Title: Msrb3 (Methionine-R-sulfoxide reductase B3, mitochondrial) in Mus musculus

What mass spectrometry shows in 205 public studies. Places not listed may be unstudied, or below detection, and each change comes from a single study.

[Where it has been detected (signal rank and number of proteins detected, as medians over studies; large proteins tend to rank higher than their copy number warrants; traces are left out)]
thoracic aorta  #760 of 7900 (1 study)
quadriceps muscle  #760 of 4700 (2 studies, 620 to 910)
right ventricle  #890 of 4900 (3 studies, 880 to 1100)
rectus femoris muscle  #660 of 2700 (1 study)
right atrium  #960 of 5500 (2 studies, 800 to 1100)
aorta  #780 of 3600 (5 studies, 340 to 990)
primary myoblasts  #1000 of 6000 (1 study)
left atrium  #990 of 5300 (2 studies, 880 to 1100)
cardiac outflow tract  #1200 of 6200 (1 study)
gastrocnemius muscle  #840 of 3100 (6 studies, 420 to 990)
kidney glomerulus  #1500 of 8800 (1 study)
stomach  #1400 of 7700 (3 studies, 1100 to 2000)
subcutaneous adipose tissue  #1500 of 8700 (1 study)
visceral adipose tissue  #1600 of 8700 (1 study)
left ventricle  #1200 of 4900 (4 studies, 920 to 1500)
skeletal muscle  #1100 of 3300 (15 studies, middle half 870 to 1200)
embryonic fibroblasts  #1600 of 6400 (21 studies, middle half 990 to 1900)
muscle-tendon junction  #1200 of 3400 (1 study)
glomeruli  #2100 of 9700 (1 study)
bEnd.3 cells  #1500 of 5300 (2 studies, 1400 to 1600)
nucleus pulposus  #1400 of 4300 (1 study)
intestine  #1900 of 7800 (2 studies, 1400 to 2400)
soleus muscle  #1500 of 4500 (6 studies, 700 to 2000)
calvarial osteoblasts  #1600 of 4800 (1 study)
tibialis anterior muscle  #1000 of 2000 (3 studies, 940 to 1100)
heart  #1500 of 4100 (26 studies, middle half 1200 to 1700)
podocytes  #1700 of 5500 (2 studies, 1400 to 2000)
large intestine  #2100 of 7300 (1 study)
muscle  #1500 of 3500 (2 studies, 1200 to 1700)
C2C12 myotubes  #1600 of 3800 (3 studies, 1400 to 4200)
MII oocytes  #1900 of 5200 (3 studies, 1300 to 3400)
heart left ventricle  #1000 of 1500 (3 studies, 1000 to 1100)
mIMCD3 cells  #2000 of 5400 (1 study)
cecum  #1700 of 4200 (1 study)
pericytes  #1900 of 5000 (1 study)
liver endothelial cells  #1800 of 4100 (1 study)
round spermatids  #2200 of 6100 (2 studies, 1900 to 2600)
GT1-7 cells  #1900 of 3700 (1 study)
1-cell embryo  #1600 of 2500 (1 study)
colon  #2100 of 4400 (8 studies, middle half 1700 to 2600)
full-grown oocytes  #2000 of 3800 (2 studies, 1600 to 2400)
colon (Mus musculus with Citrobacter rodentium)  #2200 of 4700 (1 study)
skin fibroblasts  #2400 of 5400 (1 study)
subcutaneous white adipose tissue  #2600 of 6100 (3 studies, 2200 to 2900)
adipose tissue  #2700 of 6500 (1 study)
glomerular endothelial cells  #2100 of 4000 (1 study)
glomerulus  #2700 of 6300 (3 studies, 2400 to 3600)
sublingual gland  #2100 of 3900 (1 study)
heart infarct border zone  #1900 of 2900 (1 study)
epididymal white adipose tissue  #2600 of 5500 (4 studies, 2200 to 2800)
NIH-3T3 cells  #2700 of 5700 (5 studies, 1700 to 4200)
fibroblasts  #2900 of 6400 (2 studies, 2800 to 3000)
gonadal adipose tissue  #2900 of 6400 (1 study)
diaphragm  #2800 of 6100 (1 study)
late 2-cell embryo  #2600 of 5200 (2 studies, 1800 to 3500)
tenocytes  #2900 of 6200 (1 study)
late 1-cell embryo  #2700 of 5200 (2 studies, 2000 to 3400)
forepaw  #2200 of 3500 (1 study)
lung  #2900 of 6000 (14 studies, middle half 1800 to 3100)
lung fibroblasts  #3200 of 7100 (1 study)
granulosa cells  #2200 of 3200 (1 study)
circle of Willis  #2400 of 4000 (1 study)
kidney  #3500 of 8100 (2 studies, 3200 to 3700)
brown adipose tissue  #2900 of 5300 (4 studies, 2000 to 3000)
testis  #3300 of 7200 (5 studies, 2300 to 3600)
sciatic nerve  #3300 of 7000 (3 studies, 2900 to 3900)
spleen  #3600 of 8100 (2 studies, 3500 to 3700)
C2C12 cells  #3100 of 6100 (2 studies, 2300 to 3900)
liver sinusoidal endothelial cells  #3300 of 6500 (1 study)
cortical astrocytes  #3300 of 6500 (1 study)
pancreatic cancer cells  #3500 of 7100 (1 study)
small intestine  #3400 of 6000 (2 studies, 3000 to 3700)
ovary  #3600 of 6900 (2 studies, 3400 to 3800)
muscle stem cells  #3300 of 5900 (2 studies, 2900 to 3700)
Hepa 1-6 cells  #3400 of 6100 (2 studies, 1900 to 5000)
MutuDC cells  #3700 of 6400 (1 study)
Neuro-2a cells  #4100 of 7200 (2 studies, 4000 to 4200)
spinal cord neural stem cells  #3700 of 5400 (1 study)
distal colon  #3900 of 6000 (1 study)
liver  #4200 of 6800 (10 studies, middle half 3400 to 4400)
spinal cord stem cell cultures  #4600 of 7700 (1 study)
proximal colon  #4000 of 5900 (1 study)
small cell lung cancer cells  #4000 of 5700 (1 study)
gonadal white adipocytes  #4600 of 7600 (1 study)
somites  #4900 of 7800 (1 study)
anterior presomitic mesoderm  #5100 of 7800 (1 study)
mammary xenograft tumor (Homo sapiens with Mus musculus)  #5300 of 8100 (1 study)
hepatoma cells  #5500 of 8600 (1 study)

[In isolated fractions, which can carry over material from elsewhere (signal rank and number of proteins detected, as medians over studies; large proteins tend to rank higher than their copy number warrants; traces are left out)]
skeletal muscle, soluble fraction  #670 of 3100 (1 study)
hepatic stellate cells, cytosol  #750 of 3100 (1 study)
brain microvessels, microvascular fragments  #2200 of 9100 (1 study)

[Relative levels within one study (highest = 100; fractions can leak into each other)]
MII oocytes 100, late 2-cell embryo 98, 4-cell embryo 85, late 1-cell embryo 83, down to blastocyst 36
skeletal muscle 100, muscle-tendon junction 75, tendon 14
skeletal muscle 100, heart 52, large intestine 25, stomach 25, down to spleen 5
sciatic nerve 100, paw skin 41, dorsal root ganglion 25

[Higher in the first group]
trametinib plus nintedanib (3 days) vs untreated, in secreted proteins in concentrated culture supernatant of mouse 9091 pancreatic cancer cells: 1.9× (n=3)
trametinib plus nintedanib (7 days) vs untreated, in secreted proteins in concentrated culture supernatant of mouse 9091 pancreatic cancer cells: 2.4× (n=3)
Zbed6 knockout vs wild type, in C2C12 mouse myoblast cells: 2×
DSS-induced colitis vs healthy control, in colon of adult C57BL/6 mice: 1.7× (n=2)
50 nM rapamycin (40 h) vs DMSO in control cells, in mouse EPP2 pancreatic cancer cells with doxycycline-induced Cas9: 1.7× (n=5)
Ctu1 knockout vs control, both with 50 nM rapamycin, in mouse EPP2 pancreatic cancer cells with doxycycline-induced Cas9: 1.6× (n=5)
50 nM rapamycin (40 h) vs DMSO in Ctu1 knockout cells, in mouse EPP2 pancreatic cancer cells with doxycycline-induced Cas9: 1.6× (n=5)
Bud23 knockout (Mck-Cre) vs Cre-negative littermate control, in hearts of 26-day-old Bud23 fl/fl mice: 1.6× (n=3)
high-fat diet-induced obesity vs chow-fed control, in inguinal white adipose tissue of adult male C57BL/6J mice: 2.6× (n=5)
ischemia-reperfusion injury vs sham, both on control diet, in kidney of male mice: 1.7× (n=3)
CCl4 vs olive oil control, in liver of male C57BL/6 mice: 1.4× (n=3)
hepatocyte-specific Atg7 knockout vs control, in cytoplasmic fraction of livers from 3-month-old C57BL/6 mice: 3.2×
hepatocyte Atg7 knockout with p62 S351A vs control, in cytoplasmic fraction of livers from 3-month-old C57BL/6 mice: 3.5×
32 °C vs 37 °C, both in 350 mOsm/l medium, in quiescent primary lung fibroblasts from mice, grown to confluence in culture: 1.5× (n=2)
RNF185 shRNA knockdown vs empty pLKO vector control, in mouse prostate cancer MPC3 cells: quantified only in RNF185 knockdown (n=3)
valinomycin with oleic acid vs valinomycin alone, in mouse NIH-3T3 fibroblasts: quantified only in Valinomycin + oleic acid (n=3)
early diplotene vs late pachytene spermatocytes, in sorted male germ cells from mouse testis: 1.8× (n=3)

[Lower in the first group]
high-fat diet vs normal chow diet, in aorta arch of adult male Ldlr-/- mice: 1.8× (n=5)
angiotensin II infusion vs saline, in aorta segments of adult male Ldlr-/- mice: 1.6× (n=48)
high-fat diet vs regular chow diet, 3 months, in aorta of Ldlr-deficient mice: 1.8× (n=4)
high-fat diet vs regular chow diet, 6 months, in aorta of Ldlr-deficient mice: 2.4× (n=4)
CYLD-deficient vs wild-type, day 3 of reprogramming, in mouse embryonic fibroblasts and early iPSC colonies during reprogramming with Yamanaka factors: 1.7× (n=3)
CYLD-deficient vs wild-type, day 4 of reprogramming, in mouse embryonic fibroblasts and early iPSC colonies during reprogramming with Yamanaka factors: 4.3× (n=3)
day 3 vs day 0 of reprogramming, wild-type, in mouse embryonic fibroblasts and early iPSC colonies during reprogramming with Yamanaka factors: 3.5× (n=3)
day 3 vs day 0 of reprogramming, CYLD-deficient, in mouse embryonic fibroblasts and early iPSC colonies during reprogramming with Yamanaka factors: 2.2× (n=3)
4 weeks high-fat diet then 4 weeks chow vs 8 weeks regular chow, in epididymal visceral white adipose tissue of mice: 3× (n=5)
COX10 knockout vs wild type, in gastrocnemius muscle of adult male mice: 3.4× (n=3)
medium from Atg7 knockout adipocytes vs medium from wild type adipocytes, both on high-fat diet, in medium conditioned for 24 h by gonadal white adipose tissue adipocytes from high-fat-diet-fed mice: 2.3× (n=4)
Kras G12D induction (doxycycline 24 h) vs uninduced, in mouse iKras pancreatic ductal adenocarcinoma cells: 2× (n=2)
wild-type Citrobacter rodentium infection vs uninfected, in intestinal epithelial cells isolated from the colon of mice: 1.5× (n=2)
4 weeks vs 1 week of age, in kidney of C57BL/6J mice: 2.2× (n=10)
Slc6a6 (TauT) knockout vs wild type, in Lin-negative leukemia stem cells sorted from spleens of leukemic mice: 3.4× (n=5)
450 mOsm/l medium vs 350 mOsm/l control, both at 37 °C, in quiescent primary lung fibroblasts from mice, grown to confluence in culture: 1.6× (n=2)
4F mini-oocytes (day 21) vs in vivo fully grown oocytes, in oocyte-like cells (mini-oocytes) induced in culture from mouse embryonic stem cells vs fully grown oocytes collected from ovaries of mice: 51× (n=3)
CpG vs mock, in MutuDC dendritic cell line from mouse: 2.3× (n=3)
Erk1 R84H vs wild-type Erk1, day 3, in NIH3T3 mouse fibroblast stable clones expressing human Erk1: 1.7× (n=3)
Pkp2 conditional knockout vs control, in right ventricle of mice: 1.4× (n=5)
imiquimod with vehicle gel vs vehicle gel only, in back skin of adult mice: 2.1× (n=6)

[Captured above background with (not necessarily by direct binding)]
MCM2-TurboID pull-down vs control, in streptavidin pull-downs of biotinylated proteins from S-phase synchronized mouse NIH3T3 cells: 3.4× (n=2)
POLE3-TurboID pull-down vs control, in streptavidin pull-downs of biotinylated proteins from S-phase synchronized mouse NIH3T3 cells: 3.7× (n=2)

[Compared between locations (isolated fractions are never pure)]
kidney vs liver, ZT4, in Mus musculus nuclear extract: 2.1× higher (n=3)
lung vs liver, ZT7, in Mus musculus nuclear extract: 5.7× higher (n=3)
tendon vs central muscle, in soleus muscle of mice, dissected into parts: 6.3× lower (n=4)
tendon vs muscle-tendon junction, in soleus muscle of mice, dissected into parts: 5.5× lower (n=4)

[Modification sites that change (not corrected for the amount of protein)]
S244 phosphorylation (Q8BU85): TNF vs untreated, both unstimulated, in mouse 3T3-L1 adipocytes differentiated in culture: 1.9× higher (n=4)
S244 phosphorylation (Q8BU85): 450 mOsm/l medium vs 350 mOsm/l control, both at 37 °C, in quiescent primary lung fibroblasts from mice, grown to confluence in culture: 1.5× lower (n=2)
S244 phosphorylation (Q8BU85): 32 °C vs 37 °C, both in 350 mOsm/l medium, in quiescent primary lung fibroblasts from mice, grown to confluence in culture: 2.1× higher (n=2)